# MTDH, Protein LYRIC in Homo sapiens (entries 1 to 240 of 1201)

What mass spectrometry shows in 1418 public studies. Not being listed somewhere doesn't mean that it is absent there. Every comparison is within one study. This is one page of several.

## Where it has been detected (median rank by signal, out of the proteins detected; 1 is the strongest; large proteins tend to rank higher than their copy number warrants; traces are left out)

* NCI-H929 cells	#31 of 8500 (1 study)
* mammary xenograft tumor (Homo sapiens with Mus musculus)	#92 of 8100 (1 study)
* MCF7-TR cells	#47 of 1300 (1 study)
* MEL202 R625G-DEG cells	#140 of 7900 (1 study)
* D283 Med cells	#260 of 9600 (1 study)
* pericytes (Homo sapiens with Severe acute respiratory syndrome coronavirus 2)	#220 of 6500 (1 study)
* KBM-7 cells	#240 of 7500 (1 study)
* NUGC-4 cells	#130 of 2300 (1 study)
* JJN-3 cells	#250 of 8400 (1 study)
* KG-1a cells	#220 of 6000 (1 study)
* pericytes (Homo sapiens with Human immunodeficiency virus 1 with Severe acute respiratory syndrome coronavirus 2)	#250 of 6500 (1 study)
* KMS-34 cells	#220 of 4700 (1 study)
* bone marrow plasma cells	#230 of 4900 (2 studies, 110 to 360)
* OMM2.3 cells	#200 of 3300 (1 study)
* 451Lu cells	#220 of 4000 (1 study)
* K029A cells	#290 of 6600 (1 study)
* 1BR3-hTERT cells	#310 of 7400 (1 study)
* SU.86.86 cells	#320 of 7900 (1 study)
* KG-1 cells	#280 of 6000 (1 study)
* tumor	#290 of 6200 (1 study)
* TT cells	#360 of 8100 (1 study)
* NALM-6 cells	#370 of 8100 (1 study)
* iPSC-derived neural cells	#400 of 8300 (1 study)
* lymphoblastoid cells	#270 of 3600 (2 studies, 260 to 280)
* SIG-M5 cells	#350 of 5800 (1 study)
* HMy2.C1R cells	#400 of 7700 (1 study)
* metastatic pancreatic ductal adenocarcinoma tumor	#400 of 7000 (1 study)
* pancreatic neuroendocrine neoplasm	#400 of 7000 (1 study)
* ovarian clear cell carcinoma cells	#380 of 6100 (1 study)
* CD8+ CAR-T cells	#390 of 6400 (1 study)
* cholangiocytes	#420 of 7500 (1 study)
* ME-1 cells	#380 of 5800 (1 study)
* MCF7 and T47D cells	#440 of 7400 (1 study)
* VCaP cells	#400 of 6300 (2 studies, 390 to 410)
* PSN1 cells	#480 of 8900 (1 study)
* kidney tubular epithelial cells	#490 of 9200 (1 study)
* SNU-C5 cells (Homo sapiens with Escherichia coli)	#490 of 9100 (1 study)
* spleen	#290 of 3200 (1 study)
* HEL92.1.7 cells	#400 of 5800 (1 study)
* SK-MEL-28 cells	#440 of 7000 (2 studies, 380 to 510)
* SGBS preadipocytes	#280 of 2600 (1 study)
* T2 cells	#370 of 4700 (1 study)
* SNU-C5 cells	#490 of 8000 (1 study)
* oral squamous cell carcinoma tissue	#230 of 1700 (1 study)
* astrocytes (Homo sapiens with Severe acute respiratory syndrome coronavirus 2)	#420 of 5600 (1 study)
* astrocytes (Homo sapiens with Human immunodeficiency virus 1 with Severe acute respiratory syndrome coronavirus 2)	#420 of 5600 (1 study)
* LNCaP AI cells	#470 of 6700 (1 study)
* SD-1 cells	#430 of 5700 (1 study)
* pericytes	#470 of 6500 (1 study)
* retinal pigment epithelium	#490 of 7100 (1 study)
* N/TERT-1 keratinocytes	#480 of 6900 (1 study)
* proximal tubular epithelial cells	#470 of 6400 (1 study)
* MOLM-13 cells	#410 of 4800 (4 studies, 260 to 760)
* THP-1 cells (Homo sapiens with Mycobacterium marinum)	#330 of 3100 (1 study)
* PL-21 cells	#460 of 5700 (1 study)
* OCI-AML5 cells	#460 of 5900 (1 study)
* SW1463 cells	#560 of 8600 (1 study)
* RKO cells	#450 of 5200 (9 studies, middle half 270 to 580)
* bladder cancer cell lines	#440 of 4900 (1 study)
* RPMI-8226 cells	#500 of 6200 (2 studies, 450 to 550)
* iPSC-derived retinal pigment epithelium	#560 of 7600 (1 study)
* LS180 cells	#670 of 11000 (1 study)
* EOL-1 cells	#490 of 5900 (1 study)
* A549 cells (Homo sapiens with Simian adenovirus Y25 with Severe acute respiratory syndrome coronavirus 2)	#520 of 6400 (1 study)
* telencephalic organoids	#500 of 5900 (1 study)
* SKM-1 cells	#510 of 6000 (1 study)
* 3D bone model	#380 of 3300 (1 study)
* AML cells	#510 of 5800 (4 studies, 390 to 1500)
* LM2 cells	#580 of 7400 (1 study)
* THP-1 cells	#450 of 4400 (20 studies, middle half 280 to 750)
* KYSE-270 cells	#620 of 8300 (1 study)
* ABC-1 cells	#390 of 3300 (1 study)
* iPSC-derived neuronal cells	#600 of 7600 (1 study)
* MKN45 cells	#340 of 2400 (1 study)
* PLB-985 cells	#530 of 5900 (1 study)
* BT-549 cells	#530 of 5900 (4 studies, 330 to 1900)
* NCI-H660 cells	#670 of 9500 (1 study)
* SEM cells	#630 of 8100 (1 study)
* pleura	#520 of 5500 (1 study)
* OCI-AML2 cells	#510 of 5200 (2 studies, 430 to 590)
* UPMM3 cells	#400 of 3200 (1 study)
* A431 cells	#640 of 7900 (3 studies, 570 to 1100)
* HCCLM3 cells	#550 of 5800 (1 study)
* Tig120 fibroblasts	#420 of 3500 (1 study)
* intermediate monocytes	#460 of 4100 (1 study)
* EGI-1 cells	#560 of 5800 (1 study)
* synovial fibroblasts	#470 of 4100 (2 studies, 230 to 700)
* MV4-11 cells	#580 of 6300 (6 studies, 370 to 960)
* SCC13 cells	#490 of 4400 (1 study)
* A673 cells	#570 of 5900 (2 studies, 470 to 670)
* Patu-T cells	#390 of 2800 (1 study)
* Mono-Mac-6 cells	#570 of 6000 (1 study)
* cultured breast cell line	#620 of 6900 (1 study)
* LP-1 cells	#680 of 8100 (1 study)
* T-ALL cells	#650 of 7500 (1 study)
* bile duct	#520 of 4600 (1 study)
* U937 cells	#560 of 5400 (6 studies, 350 to 1100)
* ERα-CALUX cells	#520 of 4700 (1 study)
* OCI-AML3 cells	#510 of 4300 (3 studies, 350 to 920)
* TEX cells	#640 of 6800 (1 study)
* urothelial tumoroids	#480 of 3800 (1 study)
* osteoblasts	#660 of 7100 (1 study)
* urothelial tumor cells	#480 of 3700 (1 study)
* THP-1 macrophages (Homo sapiens with Vaccinia virus)	#680 of 7200 (1 study)
* HEK293 Flp-In cells	#730 of 8400 (1 study)
* gingival epithelial cells	#270 of 1100 (1 study)
* MDA-MB-435 cells	#360 of 2000 (1 study)
* MM6 cells	#620 of 5900 (1 study)
* dermal fibroblasts	#590 of 5300 (10 studies, middle half 520 to 770)
* gastric cancer cell lines	#700 of 7500 (1 study)
* leukemic stem/progenitor cells	#720 of 7800 (1 study)
* UPMM2 cells	#440 of 3000 (1 study)
* exocrine pancreas	#620 of 5800 (2 studies, 480 to 770)
* SET-2 cells	#630 of 5900 (1 study)
* fibroblasts (Homo sapiens with Human betaherpesvirus 5)	#680 of 6900 (1 study)
* THP-1 macrophages	#520 of 4000 (10 studies, middle half 440 to 750)
* RS4;11 cells	#630 of 5800 (1 study)
* peripheral blood AML blasts	#620 of 5500 (1 study)
* neural stem cells	#760 of 8400 (2 studies, 610 to 910)
* HFFF-TERT fibroblasts (Homo sapiens with Human betaherpesvirus 5)	#690 of 7000 (2 studies, 640 to 750)
* RC-K8 cells	#740 of 7800 (1 study)
* WM239A cells	#710 of 7200 (1 study)
* kidney tubules	#590 of 5000 (1 study)
* ovarian carcinoma	#560 of 4400 (1 study)
* renal proximal tubular epithelial cells	#730 of 7500 (1 study)
* H441 cells	#730 of 7600 (3 studies, 620 to 740)
* RD cells (Homo sapiens with Enterovirus A71)	#430 of 2600 (1 study)
* urothelial cells	#730 of 7500 (1 study)
* valve interstitial cells	#740 of 7600 (1 study)
* neurons	#640 of 5800 (1 study)
* 1321N1 cells	#880 of 11000 (1 study)
* Kasumi-1 cells	#580 of 4500 (3 studies, 400 to 790)
* U251 cells	#640 of 5400 (3 studies, 300 to 720)
* MEG-01 cells	#740 of 7300 (2 studies, 590 to 900)
* iPSC-derived dopaminergic neurons	#810 of 8800 (1 study)
* Flp-In T-REx 293 cells	#800 of 8300 (1 study)
* U1 cells (Homo sapiens with Human immunodeficiency virus 1)	#700 of 6400 (1 study)
* placenta barrier model	#740 of 7000 (1 study)
* peripheral blood leukocytes	#560 of 4100 (1 study)
* urothelial cells (Homo sapiens with BK polyomavirus)	#760 of 7500 (1 study)
* cultured cancer cells	#800 of 8300 (1 study)
* SUIT-2.028 cells	#370 of 1700 (1 study)
* renal proximal tubular epithelial cells (Homo sapiens with BK polyomavirus)	#780 of 7500 (1 study)
* HFE145 cells	#440 of 2400 (1 study)
* SK-N-BE(2) cells	#740 of 6600 (2 studies, 580 to 890)
* peripheral blood mononuclear cells	#700 of 5900 (5 studies, 300 to 850)
* Panc 10.05 cells	#680 of 5500 (1 study)
* SUM159PT cells	#680 of 5600 (6 studies, 340 to 3500)
* MCF10A cells	#620 of 4500 (10 studies, middle half 540 to 940)
* lung adenocarcinoma cells	#780 of 7100 (2 studies, 760 to 790)
* A375R cells	#700 of 5600 (1 study)
* SK-MEL-147 cells	#830 of 8000 (1 study)
* low-density neutrophils	#530 of 3200 (1 study)
* DKFZ-BT40 cells	#700 of 5600 (1 study)
* rectal cancer	#590 of 4000 (1 study)
* iPSC-derived endothelial cells	#770 of 6700 (1 study)
* pancreatic cancer cell lines	#550 of 3500 (1 study)
* VM-Cub-1 cells	#460 of 2400 (1 study)
* MRC-5 cells (Homo sapiens with Simian adenovirus Y25 with Severe acute respiratory syndrome coronavirus 2)	#720 of 5900 (1 study)
* acute myeloid leukemia cells	#620 of 4300 (1 study)
* KM12 cells	#700 of 5500 (2 studies, 470 to 920)
* cartilage chondrocytes	#520 of 3100 (1 study)
* CuFi-5 cells	#570 of 3700 (1 study)
* UT-7 cells	#730 of 5900 (1 study)
* ML-2 cells	#730 of 5800 (1 study)
* Huh7 cells (Homo sapiens with MERS coronavirus)	#790 of 6900 (1 study)
* LNCaP cells	#670 of 5000 (8 studies, middle half 430 to 740)
* microglia	#820 of 7200 (1 study)
* CD34+ hematopoietic stem/progenitor cells	#800 of 7000 (1 study)
* tumor-associated macrophages	#650 of 4700 (2 studies, 430 to 880)
* mobilized peripheral blood CD34+ cells	#880 of 8300 (1 study)
* HaCaT cells (Homo sapiens with Human alphaherpesvirus 1)	#730 of 5800 (1 study)
* double-positive cells	#730 of 5800 (1 study)
* SK-HEP-1 cells	#580 of 3600 (1 study)
* A549-hACE2 cells	#790 of 6700 (1 study)
* iPSC-derived astrocytes	#800 of 6800 (4 studies, 540 to 1000)
* hepatic stellate cells	#770 of 6400 (1 study)
* HEL cells	#720 of 5500 (1 study)
* SK-N-BE(2) cells (Homo sapiens with Human alphaherpesvirus 3)	#720 of 5600 (1 study)
* SK-N-SH cells (Homo sapiens with Severe acute respiratory syndrome coronavirus 2)	#660 of 4600 (1 study)
* fibroblasts	#740 of 5700 (6 studies, 600 to 910)
* AML blasts	#740 of 5800 (2 studies, 570 to 910)
* Ewing sarcoma xenograft tumors (Homo sapiens with Mus musculus)	#730 of 5600 (1 study)
* aortic smooth muscle cells	#710 of 5300 (1 study)
* ovarian tumor	#840 of 7300 (3 studies, 730 to 950)
* HCT116 cells	#710 of 5300 (33 studies, middle half 600 to 940)
* cancer cell lines	#820 of 6900 (2 studies, 740 to 900)
* cervical squamous cell carcinoma cells	#780 of 6300 (1 study)
* testis	#610 of 3900 (2 studies, 470 to 760)
* neural progenitor cells	#850 of 7300 (3 studies, 780 to 1200)
* A549-hACE2 cells (Homo sapiens with Severe acute respiratory syndrome coronavirus 2)	#810 of 6700 (1 study)
* Hs 578T cells	#750 of 5600 (2 studies, 230 to 1300)
* SF188 cells	#520 of 2800 (1 study)
* KURAMOCHI cells	#710 of 5100 (1 study)
* osteosarcoma cells	#840 of 7100 (1 study)
* articular chondrocytes	#850 of 7200 (1 study)
* C1R cells	#470 of 2200 (1 study)
* melanoma tumor	#520 of 2700 (1 study)
* C-28/I2 cells	#620 of 3800 (1 study)
* granulosa cells	#640 of 4000 (4 studies, 510 to 920)
* kidney endothelial cells	#940 of 8500 (1 study)
* intestine	#500 of 2400 (2 studies, 460 to 530)
* exocrine pancreas parenchyma	#510 of 2500 (1 study)
* lung endothelial cells	#940 of 8500 (1 study)
* OV231 cells	#870 of 7200 (1 study)
* H1944 cells	#530 of 2700 (1 study)
* trophectoderm stem cells	#560 of 3000 (1 study)
* skin-derived mast cells	#660 of 4100 (1 study)
* HUVEC	#810 of 6000 (7 studies, 420 to 1300)
* fibroblasts (Homo sapiens with Murine respirovirus)	#900 of 7300 (1 study)
* NCI-H1568 cells	#890 of 7200 (1 study)
* monocyte-derived mature dendritic cells	#660 of 3900 (1 study)
* prostate tumor orthograft (Homo sapiens with Mus musculus)	#570 of 3000 (1 study)
* mature monocyte-derived dendritic cells	#650 of 3800 (1 study)
* blood outgrowth endothelial cells	#960 of 8300 (1 study)
* HFFF-TERT fibroblasts	#880 of 6900 (2 studies, 460 to 1300)
* Calu-3 cells	#920 of 7400 (2 studies, 830 to 1000)
* hepatocytes	#640 of 3500 (7 studies, 360 to 1200)
* monocytes	#580 of 2900 (4 studies, 340 to 1500)
* iPSC-derived macrophages	#720 of 4500 (4 studies, 520 to 1100)
* endothelial colony forming cells	#980 of 8300 (1 study)
* lymphoma cell lines	#1000 of 9100 (1 study)
* K562 cells	#830 of 5900 (23 studies, middle half 560 to 1300)
* TIG-3 cells	#880 of 6700 (1 study)
* DKFZ-BT66 cells	#820 of 5700 (1 study)
* A-498 cells	#790 of 5300 (2 studies, 530 to 1000)
* monocyte-derived mature dendritic cells (Homo sapiens with Human alphaherpesvirus 1)	#680 of 3900 (1 study)
* liver endothelial cells	#1000 of 8400 (1 study)
* glioblastoma cells	#770 of 5000 (6 studies, 490 to 1000)
* bone marrow mesenchymal stromal cells	#760 of 4800 (2 studies, 720 to 800)
* U-87 MG cells	#790 of 5200 (4 studies, 500 to 1100)
* CHP-212 cells	#480 of 1900 (1 study)
* mesenchymal stem cells	#760 of 4800 (4 studies, 300 to 910)
* hTERT RPE-1 cells	#930 of 7100 (3 studies, 520 to 1500)
* synovial membrane	#920 of 7000 (1 study)
* H460 cells	#760 of 4800 (2 studies, 470 to 1100)
* THP-1 cells (Homo sapiens with Semliki Forest virus)	#780 of 4900 (1 study)
* PC-3 cells	#840 of 5800 (10 studies, middle half 650 to 1100)
* peripheral blood leukemia cells	#830 of 5600 (3 studies, 630 to 1000)
* BE(2)-C cells	#820 of 5400 (2 studies, 500 to 1100)